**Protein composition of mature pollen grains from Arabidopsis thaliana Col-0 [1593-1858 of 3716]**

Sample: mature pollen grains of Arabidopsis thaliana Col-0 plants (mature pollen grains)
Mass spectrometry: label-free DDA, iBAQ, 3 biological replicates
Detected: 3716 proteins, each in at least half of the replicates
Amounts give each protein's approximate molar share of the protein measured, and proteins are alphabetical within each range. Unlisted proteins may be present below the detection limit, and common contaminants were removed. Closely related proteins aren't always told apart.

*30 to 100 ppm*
gene name	name
ACCT2	Acetyl-CoA acetyltransferase 2
ACP2	Acyl carrier protein 2, chloroplastic
AGD9	Probable ADP-ribosylation factor GTPase-activating protein AGD9
AGP31	Non-classical arabinogalactan protein 31
AIM1	Peroxisomal fatty acid beta-oxidation multifunctional protein AIM1
AL4	PHD finger protein ALFIN-LIKE 4
ALDH10A9	Aminoaldehyde dehydrogenase ALDH10A9, peroxisomal
ALDH22A1	Aldehyde dehydrogenase 22A1
APS1	Glucose-1-phosphate adenylyltransferase small subunit, chloroplastic
APUM24	Pumilio homolog 24
ARID5	AT-rich interactive domain-containing protein 5
ARL8A/ARL8B	ADP-ribosylation factor-like protein 8a
At1g08050	T6D22.13
At1g09580	Transmembrane emp24 domain-containing protein p24delta3
At1g10490	RNA cytidine acetyltransferase 1
At1g14710	Hydroxyproline-rich glycoprotein family protein
At1g15200	Protein-protein interaction regulator family protein
At1g15480	Pentatricopeptide repeat-containing protein At1g15480, mitochondrial
At1g15810	Small ribosomal subunit protein uS15c
At1g19880	Regulator of chromosome condensation (RCC1) family protein
At1g26750	Small ribosomal subunit protein mS23
At1g27270	F17L21.5
At1g29320	Transducin/WD40 repeat-like superfamily protein
At1g33680	KH domain-containing protein
At1g36730	Probable eukaryotic translation initiation factor 5-1
At1g42480	TLR4 regulator/MIR-interacting MSAP protein
At1g43860	At1g43860
At1g48570	T1N15.19
At1g52730	Serine-threonine kinase receptor-associated protein
At1g55890	Small ribosomal subunit protein mS78 (rPPR3a)
At1g61730	Probable transcription factor At1g61730
At1g62640	Beta-ketoacyl-[acyl-carrier-protein] synthase III, chloroplastic
At1g65270	ER membrane protein complex subunit 10
At1g72960	Protein ROOT HAIR DEFECTIVE 3 homolog 1
At1g73180	Eukaryotic translation initiation factor 2A
At1g77550	At1g77550
At2g14835	Expressed protein
At2g18900	Transducin/WD40 repeat-like superfamily protein
At2g19490	DNA repair protein recA homolog 3, mitochondrial
At2g19530	Transmembrane protein
At2g20280	Zinc finger CCCH domain-containing protein 21
At2g21237	At2g21237
At2g22690	At2g22690
At2g23940	Expressed protein
At2g31490	At2g31490
At2g35010	Thioredoxin O1, mitochondrial
At2g35040	AICARFT/IMPCHase bienzyme family protein
At2g47680	DExH-box ATP-dependent RNA helicase DExH8
At3g02220	Small acidic-like protein
At3g02420	AT3g02420/F16B3_5
At3g02710	ARM repeat superfamily protein
At3g02900	Low-density receptor-like protein
At3g07850	Exopolygalacturonase clone GBGA483
At3g09480	Histone H2B.5
At3g12130	Zinc finger CCCH domain-containing protein 36
At3g12640	RNA binding (RRM/RBD/RNP motifs) family protein
At3g15590	Pentatricopeptide repeat-containing protein At3g15590, mitochondrial
At3g19950	E3 ubiquitin-protein ligase RING1-like
At3g24530	AAA-type ATPase family protein / ankyrin repeat family protein
At3g28540	AAA-ATPase At3g28540
At3g28830	Mucin-like protein, putative (DUF1216)
At3g28980	Mediator of RNA polymerase II transcription subunit-like protein, putative (DUF1216)
At3g46100	Histidine--tRNA ligase, chloroplastic/mitochondrial
At3g46220	E3 UFM1-protein ligase 1 homolog
At3g48460	GDSL esterase/lipase At3g48460
At3g51130	PHAF1 protein At3g51130
At4g04940	Putative WD-repeat membrane protein
At4g12130	Putative transferase At4g12130, mitochondrial
At4g15770	60S ribosome subunit biogenesis protein NIP7 homolog
At4g22350	Ubiquitin C-terminal hydrolases superfamily protein
At4g23885	At4g23885
At4g31130	At4g31130
At4g38905	Transmembrane protein
At5g06120	ARM repeat superfamily protein
At5g12940	Leucine-rich repeat (LRR) family protein
At5g15750	U3 small nucleolar ribonucleoprotein protein IMP3
At5g23390	AT5g23390/T32G24_2
At5g28460/At3g61520	Pentatricopeptide repeat-containing protein At5g28460
At5g41770	Crooked neck protein, putative / cell cycle protein
At5g44400	Berberine bridge enzyme-like 26
At5g53140	Probable protein phosphatase 2C 76
At5g66530	glucose-6-phosphate 1-epimerase
ATE1	ATPase E1
ATG18A	Autophagy-related protein 18a
ATG3	Autophagy-related protein 3
ATJ6	Chaperone protein dnaJ 6
ATSEC23F	Protein transport protein SEC23
ATTI2	Defensin-like protein 193
ATTIM21L-2	At3g56430
AVP1	Pyrophosphate-energized vacuolar membrane proton pump 1
BLP1	Is a member of the PF|00364 Biotin-requiring enzymes family
BUB3.2/BUB3.1	Mitotic checkpoint protein BUB3.2
C3H15	Zinc finger CCCH domain-containing protein 15
CAS1	Cycloartenol synthase
CBR1	NADH--cytochrome b5 reductase 1
CCD1	Carotenoid 9,10(9',10')-cleavage dioxygenase 1
CINV1	Alkaline/neutral invertase CINV1
CKL12	Casein kinase 1-like protein 12
COG1	Conserved oligomeric Golgi complex subunit 1
CP33C	At4g09040
CPEFG	Elongation factor G, chloroplastic
CPN60B3	Chaperonin 60 subunit beta 3, chloroplastic
CRRSP26	Cysteine-rich repeat secretory protein 26
CYB	Transmembrane emp24 domain-containing protein p24delta4
CYP40	Peptidyl-prolyl cis-trans isomerase CYP40
CYP51G1	Sterol 14-demethylase
DCP5-L	Decapping 5-like protein
DGK5	Diacylglycerol kinase 5
DL3505W	At4g14930
DPE1	4-alpha-glucanotransferase DPE1, chloroplastic/amyloplastic
DRP3A	Dynamin-related protein 3A
ECR	Very-long-chain enoyl-CoA reductase
ECR1	NEDD8-activating enzyme E1 catalytic subunit
ECT4	YTH domain-containing protein ECT4
EMB2444	Splicing factor 3B subunit 4
EMB2769	Cwf15 / Cwc15 cell cycle control family protein
EML	Embryogenesis-like protein
EPSIN1	Clathrin interactor EPSIN 1
F13G24.260	Furry
F22G10.1	K+-H+ exchange-like protein
FAH	Fumarylacetoacetase
FATA	Oleoyl-acyl carrier protein thioesterase 1, chloroplastic
FOLD4	Bifunctional protein FolD 4, chloroplastic
FPGS1	Folylpolyglutamate synthase
G6PD2	Glucose-6-phosphate 1-dehydrogenase 2, chloroplastic
GB210	Nuclear pore complex protein GP210
GBPL3	Guanylate-binding family protein
GBSS1	Granule-bound starch synthase 1, chloroplastic/amyloplastic
GC6	Golgin candidate 6
GDH1/GDH3	Glycine cleavage system H protein 1, mitochondrial
GDI1	Rho GDP-dissociation inhibitor 1
GEM	GLABRA2 expression modulator
GGAT1/GGAT2	Glutamate--glyoxylate aminotransferase 1
GLB1	Nitrogen regulatory protein P-II homolog
GLOX1	Aldehyde oxidase GLOX1
GLY1	Glycerol-3-phosphate dehydrogenase [NAD(+)] 2, chloroplastic
GLY3	Persulfide dioxygenase ETHE1 homolog, mitochondrial
GSH1	Glutamate--cysteine ligase, chloroplastic
HAT	Zinc finger BED domain-containing protein DAYSLEEPER
HCC2	Protein SCO1 homolog 2, mitochondrial
HEXO3	Beta-hexosaminidase 3
HMGB4	High mobility group B protein 4
HMGS	Hydroxymethylglutaryl-CoA synthase
I-2	Protein phosphatase inhibitor 2
ISPH	4-hydroxy-3-methylbut-2-enyl diphosphate reductase, chloroplastic
KAT1	3-ketoacyl-CoA thiolase 1, peroxisomal
LIF2	Heterogeneous nuclear ribonucleoprotein Q
LIS	U4/U6 small nuclear ribonucleoprotein PRP4-like protein
LTP1	Non-specific lipid-transfer protein 1
LTPG23	Non-specific lipid transfer protein GPI-anchored 23
MAH20.14	Calcium-binding EF hand family protein
MAP1A	Methionine aminopeptidase 1A
MBF1A	Multiprotein-bridging factor 1a
MCM4	DNA replication licensing factor MCM4
MEE20	Ubiquitin carboxyl-terminal hydrolase-like protein, putative (DUF627 and DUF629)
MFDX1	Adrenodoxin-like protein 1, mitochondrial
MJB24.14	glucose-6-phosphate 1-epimerase
MKD10.60	At5g38760
MNJ7.18	Heat shock protein HSP20/alpha crystallin family
MORF3	Multiple organellar RNA editing factor 3, mitochondrial
MOS4	Pre-mRNA-splicing factor SPF27 homolog
MPK4	Mitogen-activated protein kinase 4
MPL12.18	Serine/Threonine-kinase, putative (DUF1296)
MPP10	M phase phosphoprotein 10
MRS2-2	Magnesium transporter MRS2-2
MS2	5-methyltetrahydropteroyltriglutamate--homocysteine methyltransferase 2
NOP2A	25S rRNA (cytosine-C(5))-methyltransferase NOP2A
NQR	ARP protein (REF)
NRPA2	DNA-directed RNA polymerase I subunit 2
NRPB2	DNA-directed RNA polymerase II subunit 2
NRPD4	DNA-directed RNA polymerases IV and V subunit 4
OMR1	Threonine dehydratase biosynthetic, chloroplastic
OPT9	Oligopeptide transporter 9
ORP3A	Oxysterol-binding protein-related protein 3A
ORRM2	Organelle RRM domain-containing protein 2, mitochondrial
OXP1	5-oxoprolinase 1
PABN2	Polyadenylate-binding protein 2
PAF2	Proteasome subunit alpha type-1-B
PATL4	Patellin-4
PBB2	Proteasome subunit beta type-7-B
PBD2	Proteasome subunit beta type-2-B
PBE2	Proteasome subunit beta type-5-B
PDH-E1 BETA/E1-BETA-2	Pyruvate dehydrogenase E1 component subunit beta-2, chloroplastic
PDR2	Probable manganese-transporting ATPase PDR2
PDS5C	Sister chromatid cohesion protein PDS5 homolog C
PER67	Peroxidase 67
PETs	Polyprotein of EF-Ts, chloroplastic
PHOS34	Universal stress protein PHOS34
PKP3	Plastidial pyruvate kinase 3, chloroplastic
PLDALPHA2	Phospholipase D alpha 2
PNP2	Polyribonucleotide nucleotidyltransferase 2, mitochondrial
PPOX1	Protoporphyrinogen oxidase 1, chloroplastic
PRF1	Profilin-1
PRMT12	Probable protein arginine N-methyltransferase 1.2
PSAN	Photosystem I reaction center subunit N, chloroplastic
PSL4	Glucosidase 2 subunit beta
PSRP5	Large ribosomal subunit protein cL37
PTEN2A	Phosphatidylinositol 3,4,5-trisphosphate 3-phosphatase and protein-tyrosine-phosphatase PTEN2A
PUMP1	Mitochondrial uncoupling protein 1
PUX1	Plant UBX domain-containing protein 1
RABE1C/RABE1D	Ras-related protein RABE1c
RAD52-1	DNA repair RAD52-like protein 1, mitochondrial
RAR1	Cysteine and histidine-rich domain-containing protein RAR1
RBP47C	Polyadenylate-binding protein RBP47C
RFC4	Replication factor C subunit 4
RFNR2	Ferredoxin--NADP reductase, root isozyme 2, chloroplastic
RH3	DEAD-box ATP-dependent RNA helicase 3, chloroplastic
RH52	DEAD-box ATP-dependent RNA helicase 52
RPA2A	Replication protein A 32 kDa subunit A
RPA2B	Replication protein A 32 kDa subunit B
RPL18AD	Large ribosomal subunit protein eL20w
RPL2-N	Large ribosomal subunit protein uL2mz, N-terminal part
RPL21	Large ribosomal subunit protein bL21c
RPL24	Large ribosomal subunit protein uL24c
RPS1	Small ribosomal subunit protein bS1c
RPS12C	Small ribosomal subunit protein eS12y
RPS15AD	Small ribosomal subunit protein uS8x
rps5	Small ribosomal subunit protein uS5c
RPS7	Small ribosomal subunit protein uS7m
rps7-A	Small ribosomal subunit protein uS7cz/uS7cy
RPT4A	26S proteasome regulatory subunit 10B homolog A
RRP5	rRNA biogenesis protein RRP5
RS31	Serine/arginine-rich splicing factor RS31
RSZ21	Serine/arginine-rich splicing factor RSZ21
RUB2/RUB1	Ubiquitin-NEDD8-like protein RUB2
SAC6	Phosphoinositide phosphatase SAC6
SAC7	Phosphoinositide phosphatase SAC7
SAFE1	Rubisco methyltransferase family protein
SAMTL	Mitochondrial substrate carrier family protein
SAR1B	Small COPII coat GTPase SAR1B
SCPL34	Serine carboxypeptidase-like 34
SCRL25	Putative defensin-like protein 231
SDN1	Small RNA degrading nuclease 1
SNF4	Sucrose nonfermenting 4-like protein
SNS1	Chromatin modification-like protein
SPH15	S-protein homolog 15
SQS1	Squalene synthase 1
SR45	Serine/arginine-rich splicing factor SR45
SRP-54C	Signal recognition particle subunit SRP54 3
SWA1	Protein SLOW WALKER 1
SWEET8	Bidirectional sugar transporter SWEET8
SYNC3	Asparagine--tRNA ligase, cytoplasmic 3
SYP61	Syntaxin-61
T21F11.5	Small ribosomal subunit protein uS15c
T32M21_20	At5g04420
T5N23_120	Dentin sialophosphoprotein-like protein
TAF15B	Transcription initiation factor TFIID subunit 15b
TET11	Tetraspanin-11
TFCB	Tubulin-folding cofactor B
TFIIB2	Transcription initiation factor IIB-2
THF1	Protein THYLAKOID FORMATION 1, chloroplastic
TMN11	Transmembrane 9 superfamily member 11
TOC75-4	Protein TOC75-4, chloroplastic
TPR10	Ankyrin repeat family protein
TRX5	Thioredoxin H5
TUBB6	Tubulin beta-6 chain
UBA2A	UBP1-associated protein 2A
UBP1A	Oligouridylate-binding protein 1A
UP3	Stress-response A/B barrel domain-containing protein UP3
VGDH2	Probable pectinesterase/pectinesterase inhibitor VGDH2
VHA-G1	V-type proton ATPase subunit G1
VIP2	Inositol hexakisphosphate and diphosphoinositol-pentakisphosphate kinase VIP2
VIP3	WD repeat-containing protein VIP3
VPS60-1	Vacuolar protein sorting-associated protein 60.1
XIW1	Serine-threonine kinase receptor-associated protein
YAO	U3 snoRNP-associated protein-like YAO